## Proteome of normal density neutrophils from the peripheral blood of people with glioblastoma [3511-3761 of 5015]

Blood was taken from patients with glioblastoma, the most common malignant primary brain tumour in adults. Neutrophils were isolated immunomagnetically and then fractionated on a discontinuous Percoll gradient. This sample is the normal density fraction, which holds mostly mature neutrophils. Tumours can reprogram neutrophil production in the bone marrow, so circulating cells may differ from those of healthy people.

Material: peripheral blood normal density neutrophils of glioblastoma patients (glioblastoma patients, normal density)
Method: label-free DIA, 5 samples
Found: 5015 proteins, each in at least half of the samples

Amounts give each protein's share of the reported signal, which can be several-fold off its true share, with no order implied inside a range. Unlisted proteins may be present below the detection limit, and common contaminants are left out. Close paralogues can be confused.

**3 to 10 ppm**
Gene name	Accession	Protein
AASDHPPT	Q9NRN7	L-aminoadipate-semialdehyde dehydrogenase-phosphopantetheinyl transferase
ABCF3	Q9NUQ8	ATP-binding cassette sub-family F member 3
ACOT7	O00154	Cytosolic acyl coenzyme A thioester hydrolase
ACYP2	P14621	Acylphosphatase-2
AKAP9	Q99996	A-kinase anchor protein 9
ALDH1B1	P30837	Aldehyde dehydrogenase X, mitochondrial
APOL2	Q9BQE5	Apolipoprotein L2
ARHGEF11	O15085	Rho guanine nucleotide exchange factor 11
ARPP19	P56211	cAMP-regulated phosphoprotein 19
ASPSCR1	Q9BZE9	Tether containing UBX domain for GLUT4
ATP2B1	P20020	Plasma membrane calcium-transporting ATPase 1
ATP5F1E/ATP5F1EP2	P56381	ATP synthase F(1) complex subunit epsilon, mitochondrial
ATRN	O75882	Attractin
B3GNT2	Q9NY97	N-acetyllactosaminide beta-1,3-N-acetylglucosaminyltransferase 2
BAG5	Q9UL15	BAG family molecular chaperone regulator 5
BCCIP	Q9P287	BRCA2 and CDKN1A-interacting protein
BCS1L	Q9Y276	Mitochondrial chaperone BCS1
BIRC2	Q13490	Baculoviral IAP repeat-containing protein 2
BLOC1S5	Q8TDH9	Biogenesis of lysosome-related organelles complex 1 subunit 5
BLTP3B	A0JNW5	Bridge-like lipid transfer protein family member 3B
BOD1L1	Q8NFC6	Biorientation of chromosomes in cell division protein 1-like 1
BRAP	Q7Z569	BRCA1-associated protein
BRD8	Q9H0E9	Bromodomain-containing protein 8
BRWD3	Q6RI45	Bromodomain and WD repeat-containing protein 3
CAMK1	Q14012	Calcium/calmodulin-dependent protein kinase type 1
CAMK1D	Q8IU85	Calcium/calmodulin-dependent protein kinase type 1D
CASS4	Q9NQ75	Cas scaffolding protein family member 4
CCDC25	Q86WR0	Coiled-coil domain-containing protein 25
CCDC6	Q16204	Coiled-coil domain-containing protein 6
CCDC9	Q9Y3X0	Coiled-coil domain-containing protein 9
CD2BP2	O95400	CD2 antigen cytoplasmic tail-binding protein 2
CDK19	Q9BWU1	Cyclin-dependent kinase 19
CETN2	P41208	Centrin-2
CHAMP1	Q96JM3	Chromosome alignment-maintaining phosphoprotein 1
CHD1L	Q86WJ1	Chromodomain-helicase-DNA-binding protein 1-like
CHD2	O14647	Chromodomain-helicase-DNA-binding protein 2
CIAPIN1	Q6FI81	Anamorsin
CMTR1	Q8N1G2	Cap-specific mRNA (nucleoside-2'-O-)-methyltransferase 1
CNOT9	Q92600	CCR4-NOT transcription complex subunit 9
COMMD1	Q8N668	COMM domain-containing protein 1
COMMD5	Q9GZQ3	COMM domain-containing protein 5
COMMD6	Q7Z4G1	COMM domain-containing protein 6
COMMD7	Q86VX2	COMM domain-containing protein 7
COMMD8	Q9NX08	COMM domain-containing protein 8
CPS1	P31327	Carbamoyl-phosphate synthase [ammonia], mitochondrial
CSF3R	Q99062	Granulocyte colony-stimulating factor receptor
CSGALNACT1	Q8TDX6	Chondroitin sulfate N-acetylgalactosaminyltransferase 1
CSNK1D	P48730	Casein kinase I isoform delta
CXCL2	P19875	C-X-C motif chemokine 2
DDB2	Q92466	DNA damage-binding protein 2
DERL2	Q9GZP9	Derlin-2
DGLUCY	Q7Z3D6	D-glutamate cyclase, mitochondrial
DHODH	Q02127	Dihydroorotate dehydrogenase (quinone), mitochondrial
DICER1	Q9UPY3	Endoribonuclease Dicer
DNAJC17	Q9NVM6	DnaJ homolog subfamily C member 17
DOCK10	Q96BY6	Dedicator of cytokinesis protein 10
DUSP3	P51452	Dual specificity protein phosphatase 3
ECE1	P42892	Endothelin-converting enzyme 1
EMD	P50402	Emerin
ENO2	P09104	Gamma-enolase
ENY2	Q9NPA8	Transcription and mRNA export factor ENY2
EP300	Q09472	Histone acetyltransferase p300
EPG5	Q9HCE0	Ectopic P granules protein 5 homolog
ERGIC3	Q9Y282	Endoplasmic reticulum-Golgi intermediate compartment protein 3
F13A1	P00488	Coagulation factor XIII A chain
FAM120B	Q96EK7	Constitutive coactivator of peroxisome proliferator-activated receptor gamma
FBXO45	P0C2W1	F-box/SPRY domain-containing protein 1
FERRY3	Q9NQ89	Ferry endosomal RAB5 effector complex subunit 3
FGG	P02679	Fibrinogen gamma chain
FKBP9	O95302	Peptidyl-prolyl cis-trans isomerase FKBP9
FLAD1	Q8NFF5	FAD synthase
FRY	Q5TBA9	Protein furry homolog
FSCN1	Q16658	Fascin
FYCO1	Q9BQS8	FYVE and coiled-coil domain-containing protein 1
G3BP2	Q9UN86	Ras GTPase-activating protein-binding protein 2
GABARAP	O95166	Gamma-aminobutyric acid receptor-associated protein
GCDH	Q92947	Glutaryl-CoA dehydrogenase, mitochondrial
GID8	Q9NWU2	Glucose-induced degradation protein 8 homolog
GMEB1	Q9Y692	Glucocorticoid modulatory element-binding protein 1
GOLGA4	Q13439	Golgin subfamily A member 4
GTF3C2	Q8WUA4	General transcription factor 3C polypeptide 2
HAAO	P46952	3-hydroxyanthranilate 3,4-dioxygenase
HARS2	P49590	Histidine--tRNA ligase, mitochondrial
HGF	P14210	Hepatocyte growth factor
HMGCL	P35914	Hydroxymethylglutaryl-CoA lyase, mitochondrial
HOMER3	Q9NSC5	Homer protein homolog 3
IFNGR1	P15260	Interferon gamma receptor 1
IFT27	Q9BW83	Intraflagellar transport protein 27 homolog
IGF2BP2	Q9Y6M1	Insulin-like growth factor 2 mRNA-binding protein 2
IGHG2	P01859	Immunoglobulin heavy constant gamma 2
IL10RB	Q08334	Interleukin-10 receptor subunit beta
INTS2	Q9H0H0	Integrator complex subunit 2
IPO11	Q9UI26	Importin-11
JAGN1	Q8N5M9	Protein jagunal homolog 1
KAT6A	Q92794	Histone acetyltransferase KAT6A
KCNJ15	Q99712	ATP-sensitive inward rectifier potassium channel 15
KGD4	P82909	Alpha-ketoglutarate dehydrogenase component 4
KIAA0040	Q15053	Uncharacterized protein KIAA0040
KIN	O60870	DNA/RNA-binding protein KIN17
KNTC1	P50748	Kinetochore-associated protein 1
KPNA1	P52294	Importin subunit alpha-5
KXD1	Q9BQD3	KxDL motif-containing protein 1
LAPTM5	Q13571	Lysosomal-associated transmembrane protein 5
LAT2	Q9GZY6	Linker for activation of T-cells family member 2
LGALS7	P47929	Galectin-7
LMAN2L	Q9H0V9	VIP36-like protein
LRSAM1	Q6UWE0	E3 ubiquitin-protein ligase LRSAM1
MAN2A2	P49641	Alpha-mannosidase 2x
MAU2	Q9Y6X3	MAU2 chromatid cohesion factor homolog
MAZ	P56270	Myc-associated zinc finger protein
MBD1	Q9UIS9	Methyl-CpG-binding domain protein 1
MDP1	Q86V88	Magnesium-dependent phosphatase 1
MED12	Q93074	Mediator of RNA polymerase II transcription subunit 12
MED23	Q9ULK4	Mediator of RNA polymerase II transcription subunit 23
MIS12	Q9H081	Protein MIS12 homolog
MITF	O75030	Microphthalmia-associated transcription factor
MMS19	Q96T76	MMS19 nucleotide excision repair protein homolog
MMUT	P22033	Methylmalonyl-CoA mutase, mitochondrial
MT-ND5	P03915	NADH-ubiquinone oxidoreductase chain 5
MXD1	Q05195	Max dimerization protein 1
MYH10	P35580	Myosin-10
NAA25	Q14CX7	N-alpha-acetyltransferase 25, NatB auxiliary subunit
NAA50	Q9GZZ1	N-alpha-acetyltransferase 50
NASP	P49321	Nuclear autoantigenic sperm protein
NCEH1	Q6PIU2	Neutral cholesterol ester hydrolase 1
NDUFA2	O43678	NADH dehydrogenase [ubiquinone] 1 alpha subcomplex subunit 2
NDUFA7	O95182	NADH dehydrogenase [ubiquinone] 1 alpha subcomplex subunit 7
NDUFB11	Q9NX14	NADH dehydrogenase [ubiquinone] 1 beta subcomplex subunit 11, mitochondrial
NDUFB3	O43676	NADH dehydrogenase [ubiquinone] 1 beta subcomplex subunit 3
NDUFB6	O95139	NADH dehydrogenase [ubiquinone] 1 beta subcomplex subunit 6
NDUFB7	P17568	NADH dehydrogenase [ubiquinone] 1 beta subcomplex subunit 7
NDUFS4	O43181	NADH dehydrogenase [ubiquinone] iron-sulfur protein 4, mitochondrial
NDUFS6	O75380	NADH dehydrogenase [ubiquinone] iron-sulfur protein 6, mitochondrial
NDUFS7	O75251	NADH dehydrogenase [ubiquinone] iron-sulfur protein 7, mitochondrial
NELFE	P18615	Negative elongation factor E
NEMF	O60524	Ribosome quality control complex subunit NEMF
NFATC3	Q12968	Nuclear factor of activated T-cells, cytoplasmic 3
NPC1	O15118	NPC intracellular cholesterol transporter 1
NR2C2	P49116	Nuclear receptor subfamily 2 group C member 2
NSL1	Q96IY1	Kinetochore-associated protein NSL1 homolog
NTAN1	Q96AB6	Protein N-terminal asparagine amidohydrolase
NUDT16L1	Q9BRJ7	Tudor-interacting repair regulator protein
OCRL	Q01968	Inositol polyphosphate 5-phosphatase OCRL
OXSM	Q9NWU1	3-oxoacyl-[acyl-carrier-protein] synthase, mitochondrial
PCBP3	P57721	Poly(rC)-binding protein 3
PDCD5	O14737	Programmed cell death protein 5
PDHX	O00330	Pyruvate dehydrogenase protein X component, mitochondrial
PDLIM2	Q96JY6	PDZ and LIM domain protein 2
PDP1	Q9P0J1	[Pyruvate dehydrogenase [acetyl-transferring]]-phosphatase 1, mitochondrial
PFDN4	Q9NQP4	Prefoldin subunit 4
PGAM5	Q96HS1	Serine/threonine-protein phosphatase PGAM5, mitochondrial
PHF2	O75151	Lysine-specific demethylase PHF2
PHF8	Q9UPP1	Histone lysine demethylase PHF8
PHIP	Q8WWQ0	PH-interacting protein
PIEZO1	Q92508	Piezo-type mechanosensitive ion channel component 1
PIK3R5	Q8WYR1	Phosphoinositide 3-kinase regulatory subunit 5
PLGRKT	Q9HBL7	Plasminogen receptor (KT)
POLD1	P28340	DNA polymerase delta catalytic subunit
POLR2D	O15514	DNA-directed RNA polymerase II subunit RPB4
PPM1M	Q96MI6	Protein phosphatase 1M
PRAF2	O60831	PRA1 family protein 2
PRKRA	O75569	Interferon-inducible double-stranded RNA-dependent protein kinase activator A
PSPH	P78330	Phosphoserine phosphatase
PTAFR	P25105	Platelet-activating factor receptor
PTPN18	Q99952	Tyrosine-protein phosphatase non-receptor type 18
PUDP	Q08623	Pseudouridine-5'-phosphatase
Q6ZSR9	Q6ZSR9	Uncharacterized protein FLJ45252
RAB28	P51157	Ras-related protein Rab-28
RANBP9	Q96S59	Ran-binding protein 9
RBM26	Q5T8P6	RNA-binding protein 26
RBM27	Q9P2N5	RNA-binding protein 27
RCOR1	Q9UKL0	REST corepressor 1
REEP4	Q9H6H4	Receptor expression-enhancing protein 4
RFC2	P35250	Replication factor C subunit 2
RFFL	Q8WZ73	E3 ubiquitin-protein ligase rififylin
RGS2	P41220	Regulator of G-protein signaling 2
RILPL1	Q5EBL4	RILP-like protein 1
RNASEH2B	Q5TBB1	Ribonuclease H2 subunit B
RNF123	Q5XPI4	E3 ubiquitin-protein ligase RNF123
RNF14	Q9UBS8	E3 ubiquitin-protein ligase RNF14
RPL29	P47914	Large ribosomal subunit protein eL29
RPL36A	P83881	Large ribosomal subunit protein eL42
RPL39/RPL39P5	P62891	Large ribosomal subunit protein eL39
RRM2B	Q7LG56	Ribonucleoside-diphosphate reductase subunit M2 B
SCAMP1	O15126	Secretory carrier-associated membrane protein 1
SCAMP3	O14828	Secretory carrier-associated membrane protein 3
SEC14L1	Q92503	SEC14-like protein 1
SEC23B	Q15437	Protein transport protein Sec23B
SEMA4B	Q9NPR2	Semaphorin-4B
SLC25A13	Q9UJS0	Electrogenic aspartate/glutamate antiporter SLC25A13, mitochondrial
SLC2A5	P22732	Solute carrier family 2, facilitated glucose transporter member 5
SLC49A4	Q96SL1	Solute carrier family 49 member 4
SLC66A3	Q8N755	Solute carrier family 66 member 3
SLC67A1	Q96BI1	Solute carrier family 67 member A1
SLC9A1	P19634	Sodium/hydrogen exchanger 1
SMAP1	Q8IYB5	Stromal membrane-associated protein 1
SMARCA4	P51532	SWI/SNF-related matrix-associated actin-dependent regulator of chromatin subfamily A member 4
SMNDC1	O75940	Survival of motor neuron-related-splicing factor 30
SNRNP27	Q8WVK2	U4/U6.U5 small nuclear ribonucleoprotein 27 kDa protein
SON	P18583	Protein SON
SOWAHD	A6NJG2	Ankyrin repeat domain-containing protein SOWAHD
SP3	Q02447	Transcription factor Sp3
SPTB	P11277	Spectrin beta chain, erythrocytic
SSH2	Q76I76	Protein phosphatase Slingshot homolog 2
STAB2	Q8WWQ8	Stabilin-2
STAU1	O95793	Double-stranded RNA-binding protein Staufen homolog 1
STK11IP	Q8N1F8	Serine/threonine-protein kinase 11-interacting protein
SUMO2	P61956	Small ubiquitin-related modifier 2
SUPT4H1	P63272	Transcription elongation factor SPT4
TACC1	O75410	Transforming acidic coiled-coil-containing protein 1
TAF5	Q15542	Transcription initiation factor TFIID subunit 5
TEX10	Q9NXF1	Testis-expressed protein 10
TFIP11	Q9UBB9	Tuftelin-interacting protein 11
THTPA	Q9BU02	Thiamine-triphosphatase
TIMM13	Q9Y5L4	Mitochondrial import inner membrane translocase subunit Tim13
TIMM44	O43615	Mitochondrial import inner membrane translocase subunit TIM44
TM7SF3	Q9NS93	Transmembrane 7 superfamily member 3
TMEM106B	Q9NUM4	Transmembrane protein 106B
TMEM11	P17152	Transmembrane protein 11, mitochondrial
TMEM160	Q9NX00	Transmembrane protein 160
TNFRSF10C	O14798	Tumor necrosis factor receptor superfamily member 10C
TNFSF10	P50591	Tumor necrosis factor ligand superfamily member 10
TOR1AIP2	Q8NFQ8	Torsin-1A-interacting protein 2
TP53RK	Q96S44	EKC/KEOPS complex subunit TP53RK
TRIM26	Q12899	Tripartite motif-containing protein 26
TSC1	Q92574	Hamartin
TSC22D4	Q9Y3Q8	TSC22 domain family protein 4
TTC7B	Q86TV6	Tetratricopeptide repeat protein 7B
TUT4	Q5TAX3	Terminal uridylyltransferase 4
TXNL4A	P83876	Thioredoxin-like protein 4A
UBE2F	Q969M7	NEDD8-conjugating enzyme UBE2F
UBE2J1	Q9Y385	Ubiquitin-conjugating enzyme E2 J1
UBE2Q1	Q7Z7E8	Ubiquitin-conjugating enzyme E2 Q1
UBFD1	O14562	Ubiquitin domain-containing protein UBFD1
UQCRH	P07919	Cytochrome b-c1 complex subunit 6, mitochondrial
USF1	P22415	Upstream stimulatory factor 1
VMA12	Q8N511	Vacuolar ATPase assembly protein VMA12
VMP1	Q96GC9	Vacuole membrane protein 1
VPS54	Q9P1Q0	Vacuolar protein sorting-associated protein 54
WDR18	Q9BV38	WD repeat-containing protein 18
WDR33	Q9C0J8	pre-mRNA 3' end processing protein WDR33
WDR48	Q8TAF3	WD repeat-containing protein 48
WDR70	Q9NW82	WD repeat-containing protein 70
YOD1	Q5VVQ6	Ubiquitin thioesterase OTU1
YPEL5	P62699	Protein yippee-like 5
YY1	P25490	Transcriptional repressor protein YY1
ZBTB8OS	Q8IWT0	Protein archease
ZC3H4	Q9UPT8	Zinc finger CCCH domain-containing protein 4
ZC3HC1	Q86WB0	Zinc finger C3HC-type protein 1
ZNF865	P0CJ78	Zinc finger protein 865
ZYG11B	Q9C0D3	Protein zyg-11 homolog B